Chlorocebus sabaeus S1 RNA binding domain 1 (SRBD1)

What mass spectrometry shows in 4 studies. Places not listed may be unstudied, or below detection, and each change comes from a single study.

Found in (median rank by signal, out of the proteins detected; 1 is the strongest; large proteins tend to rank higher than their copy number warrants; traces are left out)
Vero E6 cells: rank 520 of 5100 (2 studies, 490 to 540)
Vero E6 cells (Chlorocebus sabaeus with Severe acute respiratory syndrome coronavirus 2): rank 680 of 4400 (3 studies, 680 to 1600)
COS-7 cells: rank 1400 of 7900 (1 study)